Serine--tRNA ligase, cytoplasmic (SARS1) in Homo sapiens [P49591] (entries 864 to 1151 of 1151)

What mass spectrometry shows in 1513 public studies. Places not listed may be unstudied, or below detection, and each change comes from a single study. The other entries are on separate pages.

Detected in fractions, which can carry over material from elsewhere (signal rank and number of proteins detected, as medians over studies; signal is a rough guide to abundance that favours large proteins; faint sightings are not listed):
  MDA-MB-231 cells, cytosol [#380 of 4200 (1 study)]
  HEK293 cells, cytosol [#350 of 3500 (1 study)]
  MHCC97L cells, extracellular vesicles [#230 of 1500 (1 study)]
  MIA PaCa-2 cells, soluble fraction [#280 of 2000 (1 study)]
  engineered vascular tissue, soluble extract [#580 of 8100 (1 study)]
  iPSC-derived cardiac fibroblast matrix, decellularized extracellular matrix [#480 of 5700 (1 study)]
  C-33 A cells, cytoplasm [#310 of 2300 (1 study)]
  fibroblasts, organelles (Homo sapiens with Murine respirovirus) [#530 of 6700 (1 study)]
  fibroblasts, organelles [#540 of 6700 (1 study)]
  Expi293F cells, extracellular vesicles [#360 of 2900 (1 study)]
  SK-N-BE(2)-C cells, plasma membrane [#480 of 4900 (1 study)]
  OE21 cells, culture medium [#240 of 1200 (1 study)]
  HEK293 cells, soluble fraction [#460 of 4300 (1 study)]
  vascular smooth muscle cells, extracellular vesicles [#440 of 3900 (1 study)]
  HEK293F cells, cytosol [#390 of 2900 (1 study)]
  naive pluripotent stem cells, chromatin [#550 of 5600 (1 study)]
  LN-308 cells, culture medium [#250 of 1100 (1 study)]
  AGS cells, extracellular vesicles (Homo sapiens with Helicobacter pylori) [#310 of 1600 (1 study)]
  brain, total lysate [#260 of 1100 (1 study)]
  MDA-MB-468 cells, culture medium [#390 of 2400 (1 study)]
  HCT116 cells, cytoplasm [#440 of 3000 (2 studies, 250 to 640)]
  MDA-MB-231 cells, extracellular vesicles [#360 of 2000 (2 studies, 290 to 430)]
  H522 cells, culture medium [#290 of 1300 (1 study)]
  MDA-MB-231 cells, culture medium [#440 of 2800 (2 studies, 360 to 530)]
  MDS-L cells, nucleus [#420 of 2400 (1 study)]
  NGP cells, plasma membrane [#640 of 5500 (1 study)]
  brain microvascular endothelial cells, extracellular vesicles [#340 of 1500 (2 studies, 300 to 380)]
  retina, extracellular vesicles [#310 of 1300 (1 study)]
  BEAS-2B cells, nucleus [#520 of 3600 (1 study)]
  K562 cells, extracellular vesicles [#360 of 1700 (2 studies, 84 to 640)]
  SW480 cells, extracellular vesicles [#400 of 2000 (1 study)]
  AGS cells, extracellular vesicles [#340 of 1400 (1 study)]
  MCF-7 cells, extracellular vesicles [#430 of 2300 (2 studies, 380 to 480)]
  iPSC-derived astrocytes, extracellular vesicles [#540 of 3600 (1 study)]
  PC-3 cells, extracellular vesicles [#540 of 3600 (1 study)]
  cancer-associated myofibroblasts, culture medium [#290 of 1000 (1 study)]
  spinal cord, synaptoneurosomes [#680 of 5500 (1 study)]
  MDA-MB-231 cells, nucleus [#620 of 4600 (1 study)]
  lung cancer cell lines, culture medium [#590 of 4100 (1 study)]
  COLO 205 cells, extracellular vesicles [#420 of 2100 (1 study)]
  SK-OV-3 cells, extracellular vesicles [#320 of 1200 (1 study)]
  HEK293T cells, culture medium [#370 of 1600 (1 study)]
  HEK293T cells, FUS droplets [#460 of 2400 (1 study)]
  AC16 cells, extracellular vesicles [#420 of 2000 (1 study)]
  CD4+ T cells, extracellular vesicles [#300 of 1000 (1 study)]
  HEK293 cells, nucleoplasm [#600 of 4000 (1 study)]
  angular gyrus, sarkosyl-insoluble fraction [#620 of 4000 (1 study)]
  Brodmann area 39 cortex, sarkosyl-insoluble fraction [#350 of 1200 (1 study)]
  BLaER1 cells, chromatin [#700 of 4800 (1 study)]
  HEK293T cells, microsomes [#810 of 6400 (1 study)]
  NCCIT cells, membranes [#610 of 3400 (1 study)]
  LoVo cells, extracellular vesicles [#460 of 2000 (1 study)]
  pancreatic cancer cell lines, culture medium [#670 of 4100 (1 study)]
  brain microvascular endothelial cells, culture medium [#430 of 1700 (1 study)]
  cerebral cortex, synaptoneurosomes [#790 of 5400 (1 study)]
  fibroblasts, culture medium [#450 of 1700 (1 study)]
  cancer-associated fibroblasts, culture medium [#700 of 4100 (1 study)]
  pancreatic cancer cell lines, cell surface [#660 of 3600 (1 study)]
  iPSC-derived astrocytes, extracellular vesicles (Homo sapiens with JC polyomavirus) [#670 of 3600 (1 study)]
  white matter, extracellular vesicles [#660 of 3500 (1 study)]
  HT-29 cells, extracellular vesicles [#550 of 2300 (1 study)]
  HPDE cells, culture medium [#510 of 2000 (1 study)]
  neuroblastoma xenograft, plasma membrane [#770 of 4500 (1 study)]
  HBEC34-KT cells, culture medium [#820 of 5000 (1 study)]
  seminal plasma, extracellular vesicles [#550 of 2200 (1 study)]
  glioblastoma cells, mitochondria-associated membranes [#1000 of 7500 (1 study)]
  trophectoderm stem cells, extracellular vesicles [#570 of 2300 (1 study)]
  virions (Human betaherpesvirus 5 with Homo sapiens) [#570 of 2300 (2 studies, 420 to 730)]
  BEAS-2B cells, cytoplasm [#750 of 3800 (1 study)]
  HCT116 cells, extracellular vesicles [#520 of 1800 (1 study)]
  SUIT-2 cells, culture medium [#520 of 1900 (1 study)]
  RKO cells, culture medium [#570 of 2200 (1 study)]
  MIA PaCa-2 cells, culture medium [#620 of 2500 (1 study)]
  HIPEC cells, extracellular vesicles (Homo sapiens with Human betaherpesvirus 5) [#580 of 2300 (1 study)]
  colorectal cancer cell lines, culture medium [#790 of 4100 (1 study)]
  breast fibroblasts, extracellular vesicles [#540 of 1900 (1 study)]
  iPSC-derived astrocytes, culture medium [#710 of 3100 (1 study)]
  16HBE14o- cells, microvesicles [#820 of 3800 (1 study)]
  LAPC-4 cells, extracellular vesicles [#1000 of 5600 (1 study)]
  pancreatic stellate cells, culture medium [#620 of 2100 (1 study)]
  angular gyrus, Sarkosyl-soluble fraction [#860 of 4000 (1 study)]
  K562 cells, lysosomal insoluble fraction [#820 of 3600 (1 study)]
  SiHa cells, cytoplasm [#640 of 2200 (1 study)]
  HIPEC cells, extracellular vesicles [#660 of 2200 (1 study)]
  MOLM-14 cells, extracellular vesicles [#750 of 2800 (1 study)]
  HCT116 cells, nucleus [#840 of 3500 (1 study)]
  MDA-MB-231 cells, membranes [#960 of 4300 (1 study)]
  NB-EBC1 cells, plasma membrane [#1000 of 5000 (1 study)]
  HNSCC cell lines, culture medium [#810 of 3000 (1 study)]
  PANC-1 cells, culture medium [#800 of 2800 (1 study)]
  HUVEC, culture medium [#870 of 3100 (1 study)]
  nasal epithelial cells, mucus [#980 of 4000 (1 study)]
  16HBE14o- cells, microvesicles (Homo sapiens with Mycobacteroides abscessus) [#1100 of 4500 (1 study)]
  LS1034 cells, culture medium [#1200 of 5700 (1 study)]
  SH-SY5Y cells, mitochondria [#870 of 3000 (1 study)]
  KE-37 cells, centrosomes [#880 of 3000 (1 study)]
  IMR-5 cells, plasma membrane [#1100 of 4500 (1 study)]
  SW480 cells, culture medium [#980 of 3700 (2 studies, 640 to 1300)]
  bronchial epithelial cells, mucus [#1000 of 4000 (1 study)]
  ASC52telo cells, extracellular vesicles [#1000 of 3700 (1 study)]
  amniotic fluid, extracellular vesicles [#990 of 3400 (1 study)]
  PC-3 cells, membranes [#1200 of 4600 (1 study)]
  foreskin fibroblasts, cytoplasm [#1400 of 5900 (1 study)]
  NBL-S cells, plasma membrane [#1300 of 4800 (1 study)]
  SH-SY5Y cells, plasma membrane [#1300 of 4600 (1 study)]
  brain white matter, myelin [#1300 of 4600 (1 study)]
  fibroblasts, nucleus (Homo sapiens with Murine respirovirus) [#1800 of 6600 (1 study)]
  metastatic melanoma tissue, extracellular vesicles [#1700 of 6000 (1 study)]
  IMR-90 cells, soluble fraction [#1900 of 7100 (1 study)]
  HEK293 cells, mitochondria [#1700 of 5700 (2 studies, 1200 to 2100)]
  fibroblasts, nucleus [#1800 of 6600 (1 study)]

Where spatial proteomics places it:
  cytosol [Flp-In 293 cells, HFFF2 cells, U2OS cells, HEK293 cells, SGBS adipocytes, SGBS preadipocytes, THP-1 cells, iNeurons, iPSC-CMs, CFBE41o- cells, A549 cells]
  cytoplasm [MRC-5 cells, fibroblasts, liver, HCT116 cells]

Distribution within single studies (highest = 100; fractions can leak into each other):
  haematopoietic and lymphoid cancer cell lines 100, pleura cancer cell lines 71, stomach cancer cell lines 66, kidney cancer cell lines 66, down to esophagus cancer cell lines 42
  BT-20 cells 100, HCC38 cells 48, MDA-MB-157 cells 46, HCC1419 cells 41, down to T47D cells 24
  BT-549 cells 100, MDA-MB-231 cells 81, MDA-MB-468 cells 75, HCC2157 cells 70, down to HCC1599 cells 48
  foreskin fibroblasts 100, induced pluripotent stem cells 62, embryoid bodies 53
  ECRF24 cells 100, Caki-1 cells 59, A-498 cells 56, ACHN cells 50, down to Caki-2 cells 38
  SUP-B15 cells cell surface 100, REH cells cell surface 86, BV-173 cells cell surface 70, KOPN-8 cells cell surface 63, down to TOM-1 cells cell surface 41
  UT-7 cells 100, SET-2 cells 90, SD-1 cells 85, MV4-11 cells 75, down to ME-1 cells 36
  SK-MEL-3 cells 100, RPMI-7951 cells 71, A375 cells 64, SK-MEL-1 cells 46, down to G-361 cells 40
  COR-L24 cells 100, KYSE-270 cells 30, SU.86.86 cells 17, TT cells 15
  2102Ep cells 100, embryonic stem cells 69, foreskin fibroblasts 50
  MKN cells 100, NUGC cells 73, HFE cells 40
  SNU-387 cells 100, HuH-6 cells 83, HuH-1 cells 76, HLE cells 75, down to Huh7 cells 31
  LPS141 cells 100, K562 cells 93, A431 cells 87, Jurkat cells 59, down to SK-MEL-147 cells 28
  AsPC-1 cells 100, MIA PaCa-2 cells 73, SW1990 cells 67, HPAC cells 56, down to Panc 10.05 cells 42
  RKO cells 100, K562 cells 90, HepG2 cells 81, LNCaP cells 68, down to A549 cells 10
  SNU-387 cells 100, Huh-6 cells 83, HuH-1 cells 76, HLE cells 75, down to Huh7 cells 31
  NCI-H23 cells culture medium 100, NCI-H1437 cells culture medium 37, NCI-H1975 cells culture medium 27
  GIN28 cells 100, GIN8 cells 62, astrocytes 50, GIN31 cells 28
  GIN28 cells membranes 100, GIN8 cells membranes 77, astrocytes membranes 69, GIN31 cells membranes 32
  pancreatic stellate cells 100, PANC-1 and stellate cell co-culture 45, PANC-1 cells 42
  CaOV3 cells 100, SK-OV-3 cells 87, A2780 cells 77, NIH:OVCAR-3 cells 73, down to IGROV1 cells 40
  bone marrow reticulocytes 100, reticulocytes 52, red blood cells 1
  MOLM-16 cells 100, K562 cells 75, NOMO-1 cells 33
  fractions of HEK293T cells: whole 100, microsomes 66, REEP5-positive ER membrane vesicles 55
  fractions of MDA-MB-231 cells: small extracellular vesicles 100, blebbisomes 32, motile vesicles 29, large extracellular vesicles 24

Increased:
  PeS-9 (4 µM, 48 h) vs DMSO vehicle — human 22Rv1 prostate cancer cells — 1.6-fold (n=3)
  actinomycin D + nutlin-3a vs untreated — human A549 lung carcinoma cells (lysate) — 2.6-fold (n=3)
  tubercidin vs DMSO, SARS-CoV-2 infected — human A549-ACE2 cells — 1.5-fold (n=4)
  osteogenic induction for 14 days vs growth medium (day 0), mock control cells — human ASC/TERT1 adipose-derived mesenchymal stem cells carrying an empty vector — 2.2-fold (n=3)
  osteogenic induction for 14 days vs growth medium (day 0), control shRNA cells — human ASC/TERT1 adipose-derived mesenchymal stem cells carrying a control shRNA vector — 2.3-fold (n=3)
  ischemia vs 20% oxygen — cultured human bone marrow mesenchymal stem cells — 1.6-fold (n=3)
  bone marrow (immature) reticulocytes vs circulating reticulocytes — human bone marrow reticulocytes vs human circulating reticulocytes isolated from peripheral blood — 1.9-fold (n=4)
  BT-549 triple-negative breast cancer cells vs non-tumorigenic MCF-10A cells — human BT-549 breast cancer cells vs human MCF-10A breast epithelial cells — 1.9-fold (n=9)
  SARS-CoV-2 infection (24 h) vs mock — human Calu-3 cells — 1.6-fold (n=3)
  day 43 vs day 0 of differentiation — human cerebral organoids derived from stem cells — 1.6-fold (n=4)
  day 70 vs day 0 of differentiation — human cerebral organoids derived from stem cells — 2-fold (n=4)
  day 120 vs day 0 of differentiation — human cerebral organoids derived from stem cells — 1.9-fold (n=4)
  48 h after BCR stimulation vs before stimulation — primary chronic lymphocytic leukemia B cells from peripheral blood of patients, cultured ex vivo — 1.6-fold (n=6)
  96 h after BCR stimulation vs before stimulation — primary chronic lymphocytic leukemia B cells from peripheral blood of patients, cultured ex vivo — 1.6-fold (n=6)
  neurons vs neural progenitor cells — cortical neurons differentiated from human induced pluripotent stem cells vs neural progenitor cells differentiated from human induced pluripotent stem cells — 1.8-fold (n=6)
  cortical organoids (IDMA medium) vs undifferentiated iPSCs — 10-week cortical organoids differentiated from human induced pluripotent stem cells vs human induced pluripotent stem cells (UCLiOO017-A-1 line) — 2-fold (n=3)
  cortical organoids (BrainPhys medium) vs undifferentiated iPSCs — 10-week cortical organoids differentiated from human induced pluripotent stem cells vs human induced pluripotent stem cells (UCLiOO017-A-1 line) — 2.4-fold (n=3)
  5 µM FRB56 vs untreated — patient-derived GNS166 glioma stem cells cultured as adherent neural stem cell cultures — 1.5-fold (n=4)
  auxin-induced UPF1 depletion (24 h) vs DMSO — human HCT116 cells with auxin-inducible degron-tagged UPF1 — 1.6-fold (n=4)
  Barth syndrome vs non-failing donors — left ventricular heart tissue of humans — 2.3-fold (n=13)
  hypoxia (1% O2, 1 week) vs normoxia (21% O2) — human HEK293 wild-type cells — 1.9-fold (n=3)
  14 days on 2D polystyrene vs day 0 — CD34-positive hematopoietic stem cells from mobilized peripheral blood of healthy donors, expanded in vitro — 1.7-fold (n=4)
  14 days on 3D PDMS scaffolds vs day 0 — CD34-positive hematopoietic stem cells from mobilized peripheral blood of healthy donors, expanded in vitro — 1.7-fold (n=4)
  day 11 vs day 7 of culture — human hematopoietic stem cells cultured ex vivo — 1.6-fold (n=4)
  10 µM tebufenpyrad vs DMSO solvent control, 24 h — culture medium of differentiated human HepaRG cells — 3.8-fold (n=3)
  HNF4A DNA-binding domain deletion vs wild type, at day 16 — immature hepatocytes (day 16 of differentiation) derived from human embryonic stem cells — 1.9-fold (n=4)
  IQGAP1 knockout vs parental — human HFE145 gastric epithelial cells — 1.8-fold (n=4)
  PHD2 and GSTP1 double knockout vs control — human HT29 colorectal cancer cells — 1.6-fold (n=3)
  25 µM mitragynine (24 h) vs DMSO vehicle — human HT-29 colorectal adenocarcinoma cells — 2-fold (n=5)
  Inflachromene (5 days) vs untreated — proliferative early-passage human IMR90 lung fibroblasts — 1.5-fold (n=3)
  serum starvation (0.01% FBS, 1 day) vs complete medium — proliferative early-passage human IMR90 lung fibroblasts — 1.7-fold (n=3)
  hydrogen peroxide (2 h, lysed 24 h later) vs untreated — proliferative early-passage human IMR90 lung fibroblasts — 1.6-fold (n=3)
  Ngn2-induced neurons (18 days) vs hiPSCs — human hiPSC-derived Ngn2-induced neurons vs human hiPSCs — 2.3-fold (n=2)
  day 4 vs day 0 of neuronal differentiation — H9 human embryonic stem cells differentiating into induced neurons by NGN2 induction — 1.3-fold (n=2)
  day 6 vs day 0 of neuronal differentiation — H9 human embryonic stem cells differentiating into induced neurons by NGN2 induction — 1.3-fold (n=2)
  day 8 vs day 0 of neuronal differentiation — H9 human embryonic stem cells differentiating into induced neurons by NGN2 induction — 2.2-fold (n=2)
  day 10 vs day 0 of neuronal differentiation — H9 human embryonic stem cells differentiating into induced neurons by NGN2 induction — 2.4-fold (n=2)
  day 12 vs day 0 of neuronal differentiation — H9 human embryonic stem cells differentiating into induced neurons by NGN2 induction — 2.2-fold (n=2)
  9 days of differentiation vs undifferentiated iPSCs — human iPSC-derived NGN2-induced glial-free excitatory neurons (igNeurons) differentiated from iPSCs — 4.2-fold (n=3)
  day 40 neurons vs undifferentiated iPSCs — human iPSC-derived NGN2-induced glial-free excitatory neurons (igNeurons) differentiated from iPSCs — 2.1-fold (n=3)
  day 7 of neuronal induction vs undifferentiated iPSCs — human iPSC-derived cells carrying doxycycline-inducible NGN2, cultured feeder-free — 4.2-fold (n=3)
  day 14 of neuronal induction vs undifferentiated iPSCs — human iPSC-derived cells carrying doxycycline-inducible NGN2, cultured feeder-free — 3.2-fold (n=3)
  day 7 of neuronal differentiation vs undifferentiated iPSCs — human KOLF2.1J iPSCs differentiated into neurons in culture — 1.8-fold (n=5)
  day 10 of neuronal differentiation vs undifferentiated iPSCs — human KOLF2.1J iPSCs differentiated into neurons in culture — 2.4-fold (n=5)
  day 14 of neuronal differentiation vs undifferentiated iPSCs — human KOLF2.1J iPSCs differentiated into neurons in culture — 2.6-fold (n=5)
  day 21 of neuronal differentiation vs undifferentiated iPSCs — human KOLF2.1J iPSCs differentiated into neurons in culture — 2.3-fold (n=5)
  day 28 of neuronal differentiation vs undifferentiated iPSCs — human KOLF2.1J iPSCs differentiated into neurons in culture — 2.9-fold (n=5)
  CTL019 CAR-T cells (3 days) vs no CAR-T cells, non-targeting control — human JeKo-1 mantle cell lymphoma cells with CRISPR activation — 1.6-fold (n=3)
  ATP6V1E1 knockdown vs non-targeting control — lysosomes isolated by Lyso-IP from human K562 CRISPRi cells (total lysosomal extract) — 1.9-fold (n=3)
  bicalutamide-resistant vs parental — human LNCaP prostate cancer cells grown as 3D organoids in matrix — 1.5-fold (n=4)
  apalutamide-resistant vs parental — human LNCaP prostate cancer cells grown as 3D organoids in matrix — 1.8-fold (n=4)
  day 15 of differentiation vs day 0, wild type — human LUHMES cells differentiated towards neurons in culture — 1.5-fold (n=3)
  TR-57 (150 nM, 48 h) vs DMSO vehicle — human MDA-MB-231 triple-negative breast cancer cells — 1.6-fold (n=11)
  100 nM crenolanib vs DMSO control — extracellular vesicles secreted by human MOLM-14 acute myeloid leukemia cells — 1.4-fold (n=3)
  10 nM crenolanib plus 50 nM HPI-1 vs DMSO control — extracellular vesicles secreted by human MOLM-14 acute myeloid leukemia cells — 1.4-fold (n=3)
  differentiation time point 10 vs time point 1 — human iPSC-derived patterned motor neurons — 2.2-fold (n=2)
  day 10 vs day 1 of differentiation, with IGF1 — primary human myotubes differentiated in culture from skeletal muscle myoblasts in serum-free medium — 1.6-fold (n=4)
  IFN-γ (48 h) vs no IFN-γ, both with PTP4A1 siRNA — human NCI-H1944 lung adenocarcinoma cells — 1.3-fold (n=3)
  β-boswellic acid (50 µM, 48 h) vs untreated — human PC-3 prostate cancer cells — 1.6-fold (n=3)
  10 µM TBBPA vs DMSO (8 days) — in vitro differentiated human SGBS adipocytes — 1.6-fold (n=4)
  differentiation for 10 days vs undifferentiated, wild type — human SH-SY5Y neuroblastoma cells — 1.8-fold (n=3)
  hypoxia vs normoxia, both at pH 7.4 — human SW1222 colorectal cancer cells — 1.8-fold (n=3)
  hypoxia vs normoxia, both at pH 6.4 — human SW1222 colorectal cancer cells — 1.6-fold (n=3)
  Pladienolide B (1.5 nM, 48 h) vs untreated — human SW620 colorectal adenocarcinoma cells — 1.3-fold (n=3)
  day 60 vs day 40 — intact dorsal forebrain-enriched telencephalic organoids grown from human H9 embryonic stem cells — 1.3-fold (n=3)
  early-onset Alzheimer's disease vs age-matched cognitively unimpaired younger controls — post-mortem middle temporal lobe grey matter from human donors — 1.5-fold (n=11)
  CPSF6 knockdown vs non-silencing control, both at 32 °C — human U-2 OS osteosarcoma cells — 1.8-fold (n=4)
  0.5 mM glyoxal (48 h) vs untreated — primary human umbilical vein endothelial cells (HUVEC) — 1.9-fold (n=4)
  1 mM glyoxal (48 h) vs untreated — primary human umbilical vein endothelial cells (HUVEC) — 2.6-fold (n=4)
  1 mM glyoxal (48 h) vs untreated — primary human umbilical vein endothelial cells (HUVEC) cultured in vitro — 2.2-fold (n=4)

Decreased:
  thalidomide-degrader-resistant vs parental — human A1847 ovarian cancer cells — 1.6-fold (n=4)
  about 31-33 weeks vs about 20 weeks of gestation — albumin-depleted amniotic fluid from pregnant women — 1.4-fold (n=7)
  HIV-1 and SARS-CoV-2 co-infection vs mock — primary human brain astrocytes cultured from healthy cortical tissue — 1.5-fold (n=3)
  EBV infection (4 days) vs uninfected — primary B cells isolated from human peripheral blood and cultured — 1.3-fold (n=3)
  EBV infection (7 days) vs uninfected — primary B cells isolated from human peripheral blood and cultured — 1.5-fold (n=3)
  EBV infection (14 days) vs uninfected — primary B cells isolated from human peripheral blood and cultured — 1.4-fold (n=3)
  adipogenic differentiation (14 days) vs undifferentiated — human bone marrow-derived mesenchymal stromal cells expanded in culture — 3.6-fold (n=5)
  TWS119 (7 µmol/L) vs DMSO — chronically stimulated human primary CD8+ T cells expanded in culture — 1.5-fold (n=3)
  30 days of differentiation vs undifferentiated stem cells — human neocortex-derived neuroepithelial stem cell cultures — 2.2-fold (n=3)
  60 days of differentiation vs undifferentiated stem cells — human neocortex-derived neuroepithelial stem cell cultures — 5.5-fold (n=3)
  90 days of differentiation vs undifferentiated stem cells — human neocortex-derived neuroepithelial stem cell cultures — 3.3-fold (n=3)
  120 days of differentiation vs undifferentiated stem cells — human neocortex-derived neuroepithelial stem cell cultures — 2.7-fold (n=2)
  neoplastic parenchyma vs histologically healthy acinar parenchyma — microdissected parenchymal regions of pancreas from pancreatic ductal adenocarcinoma patients — 3-fold (n=9)
  filaggrin shRNA knockdown vs scrambled shRNA control — human HaCaT keratinocyte cells transduced with lentiviral shRNA — 1.7-fold (n=4)
  CSC-enriched spheroids in serum-free 3D culture vs adherent parental cells in serum-containing medium — human HCT116 colorectal cancer cells — 1.6-fold (n=3)
  chronic heat stress 39 °C for 4 days vs 37 °C, wild type — human HEK293T cells — 2-fold (n=3)
  cPDS vs untreated — human HEK293T cells — 1.5-fold (n=5)
  HCMV infection (72 h) vs mock, in wild-type cells — human HFF-1 foreskin fibroblasts — 1.6-fold (n=4)
  iPSC 201B7 vs parental dermal fibroblasts — human induced pluripotent stem cells 201B7 vs human dermal fibroblasts HDF1388 in culture — 1.6-fold (n=3)
  day 7 of differentiation vs day 0 iPSCs — human Ff-I01 iPSCs differentiated into hepatocyte-like cells in 2D culture — 1.4-fold (n=3)
  day 9 of differentiation vs day 0 iPSCs — human Ff-I01 iPSCs differentiated into hepatocyte-like cells in 2D culture — 1.5-fold (n=3)
  day 11 of differentiation vs day 0 iPSCs — human Ff-I01 iPSCs differentiated into hepatocyte-like cells in 2D culture — 1.8-fold (n=3)
  day 13 of differentiation vs day 0 iPSCs — human Ff-I01 iPSCs differentiated into hepatocyte-like cells in 2D culture — 1.8-fold (n=3)
  day 17 of differentiation vs day 0 iPSCs — human Ff-I01 iPSCs differentiated into hepatocyte-like cells in 2D culture — 1.7-fold (n=2)
  imatinib-resistant ImR vs parental K562, both drug-free — human K562 chronic myeloid leukemia cells and their imatinib-resistant derivative ImR — 1.5-fold (n=4)
  hepatocellular carcinoma tumor vs adjacent non-tumorous liver — immune cell-depleted cell pellets (tumor, hepatocyte and stromal cells) from liver tissue of patients with hepatocellular carcinoma — 1.7-fold (n=29)
  co-culture with neural progenitor cells vs spheroids alone — human MCF-7 breast cancer cells FACS-sorted from 3D spheroids — 1.3-fold (n=4)
  CAF-induced MDSC vs immature dendritic cells — monocyte-derived myeloid cells from healthy human blood donors — 1.7-fold (n=3)
  acinar cell carcinoma vs normal — formalin-fixed paraffin-embedded pancreas tissue from people — 2.2-fold (n=9)
  pancreatoblastoma vs normal — formalin-fixed paraffin-embedded pancreas tissue from people — 2.2-fold (n=9)
  pancreatic ductal adenocarcinoma vs normal — formalin-fixed paraffin-embedded pancreas tissue from people — 2.6-fold (n=9)
  crenolanib vs PDGFB — conditioned medium of human pancreatic stellate cells — 1.8-fold (n=3)
  5 uM brequinar (24 h) vs DMSO — human PaTu-8902 pancreatic cancer cells — 1.6-fold (n=3)
  500 nM brequinar (7 days) vs DMSO — human PaTu-8902 pancreatic cancer cells — 1.9-fold (n=3)
  5 uM brequinar (7 days) vs DMSO — human PaTu-8902 pancreatic cancer cells — 2-fold (n=3)
  5 uM brequinar (24 h) vs DMSO — human PaTu-8988T pancreatic cancer cells — 1.3-fold (n=3)
  signet ring carcinoma cells vs non-cancerous epithelial cells — laser-microdissected cells from formalin-fixed prostate tissue of a patient with signet ring cell carcinoma — 1.6-fold (n=3)
  erythrocytes vs circulating reticulocytes — human erythrocytes isolated from peripheral blood vs human circulating reticulocytes isolated from peripheral blood — 52-fold (n=4)
  ST8Sia2 siRNA silencing vs transfection reagent alone, both infected with T. cruzi — human SH-SY5Y neuroblastoma cells infected with Trypanosoma cruzi — quantified only in control (n=3)
  retinoic acid in 10% FBS for 6 days vs undifferentiated — human SH-SY5Y neuroblastoma cells — 1.7-fold (n=3)
  oxaliplatin vs untreated, both with OGT knockdown — human SW620 colorectal cancer cells — 1.7-fold (n=3)
  Sertoli cell only syndrome vs obstructive azoospermia with normal spermatogenesis — formalin-fixed paraffin-embedded testis biopsies from men with azoospermia — 1.5-fold (n=9)

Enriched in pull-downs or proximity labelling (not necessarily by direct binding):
  FLAG-AK2 pull-down vs empty vector pull-down, both SDA crosslinked in cells — anti-FLAG pull-downs from human 293 cells transfected with FLAG-AK2 vs anti-FLAG pull-downs from human 293 cells transfected with empty vector — 3-fold (n=3)
  anti-Protrudin immunoprecipitation vs no-antibody control — immunoprecipitates from DSP-crosslinked human HCT116 cells — 4-fold (n=3)
  nsp1-BioID2 pull-down vs BioID2-HA control pull-down — streptavidin pull-downs of biotinylated proteins from human HEK293 cells expressing BioID2 fusions — 9.2-fold (n=2)
  GFP-MGF360-21R pull-down vs GFP alone — anti-GFP pull-downs from human HEK293 cells infected with ASFV — 2.1-fold (n=3)
  hydroxylamine-treated (S-palmitoylated protein enrichment) vs no hydroxylamine control — acyl-biotin exchange streptavidin pull-downs from human HEK293 cells — 4.5-fold (n=4)
  SFB-FAM134B pull-down vs SFB-empty pull-down, both with non-targeting siRNA — pull-downs of SFB-tagged proteins from human HEK293T cells — 2.3-fold (n=3)
  AIFM1-HA pull-down vs mock — anti-HA pull-downs from human HEK293T AIFM1 knockout cells — 3.4-fold (n=4)
  UltraID-MALT1 wild type vs UltraID-P2A-MALT1 control — streptavidin pull-downs of biotin-labelled proteins from MALT1-knockout Jurkat cells reconstituted with UltraID constructs — 6.9-fold (n=3)

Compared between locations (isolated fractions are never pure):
  embryonal carcinoma cells vs foreskin fibroblasts — Homo sapiens — 2.1-fold higher (n=3)
  density fraction 4 (endo-lysosomal-enriched EVs) vs fraction 1 (plasma membrane-enriched EVs) — extracellular vesicles isolated by density gradient from postmortem brain tissue of individuals with Alzheimer's disease — 1.9-fold lower (n=8)
  density fraction 7 (mitochondria-enriched EVs) vs fraction 4 (endo-lysosomal-enriched EVs) — extracellular vesicles isolated by density gradient from postmortem brain tissue of individuals with Alzheimer's disease — 1.8-fold lower (n=8)
  density fraction 8 vs fraction 1 — extracellular vesicles isolated by density gradient from postmortem brain tissue of individuals with Alzheimer's disease — 3.1-fold lower (n=5)
  P1 subpopulation vs unfractionated bulk sEVs — Homo sapiens cardiac progenitor cells extracellular vesicles — 1.7-fold lower (n=4)
  P1 vs P2 subpopulation — small extracellular vesicles from human cardiac progenitor cell cultures, SEC-separated — 1.7-fold lower (n=4)
  nucleus vs cytosol, resting cells — Homo sapiens CD4+ T cells — 6.2-fold lower (n=3)
  membrane/organelle fraction vs cytosol, resting cells — Homo sapiens CD4+ T cells — 3.6-fold lower (n=3)
  isolated cerebral vessels vs bulk cortical tissue — cortical brain tissue of healthy adult humans — 4.7-fold lower (n=4)
  nucleus vs cytoplasm in mock-infected cells — Homo sapiens cultured cells — 7.2-fold lower (n=4)
  supermeres vs extracellular vesicle pellet, 2D culture — conditioned medium of human DiFi colorectal cancer cells — 10-fold lower (n=3)
  supermeres vs extracellular vesicle pellet, 3D culture — conditioned medium of human DiFi colorectal cancer cells — quantified only in EV pellet 3D (n=3)
  fibroblastic foci vs IPF alveoli — laser-capture microdissected formalin-fixed lung tissue from humans — 4.1-fold higher (n=12)
  fibroblasts vs iPSCs — Homo sapiens — 1.6-fold higher (n=3)
  nuclear vs cytoplasmic fraction, mock-infected — Homo sapiens foreskin fibroblasts — 9-fold lower (n=3)
  nuclear fraction vs cytoplasmic fraction — Homo sapiens HEK293F cells — 13-fold lower (n=4)
  microsomes vs cell lysate — human HEK293T cells expressing cleavable epitope-tagged REEP5 — 1.5-fold lower (n=3)
  microsomes vs cell lysate — human HEK293T cells expressing cleavable epitope-tagged SEC61b — 1.7-fold lower (n=3)
  Huh-7 Lunet hepatoma cells vs HEK293 cells — Homo sapiens — 2.6-fold lower (n=4)
  KURAMOCHI vs CAOV3 cells — Homo sapiens — 1.8-fold lower (n=6)
  MoVes vs small EVs — extracellular vesicles from human MDA-MB-231 breast cancer cells — 3.3-fold lower (n=3)
  monocytes vs CD8+ T cells — Homo sapiens — 2.1-fold lower (n=4)
  nucleus vs cytosol — human neural stem cells — 1.7-fold lower (n=4)
  stroma vs tumor epithelium — Homo sapiens — 1.5-fold higher (n=15)
  PC3 vs 22RV1 cells, both vehicle controls in full medium — Homo sapiens — 2.3-fold higher (n=2)
  skull vs pelvis — Homo sapiens — 1.6-fold lower (n=15)
  fibroblast-like synoviocytes vs mesenchymal stromal cells — Homo sapiens — 1.6-fold lower (n=5)

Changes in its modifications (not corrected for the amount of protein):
  S491 phosphorylation (P49591): USP7 inhibitor (2 h) vs untreated — human retinal pigment epithelial cells — 2.2-fold higher (n=3)
  S491 phosphorylation (P49591): USP7 inhibitor (4 h) vs untreated — human retinal pigment epithelial cells — 2.4-fold higher (n=2)
  S491 phosphorylation (P49591): okadaic acid vs untreated — human retinal pigment epithelial cells — 2-fold higher (n=3)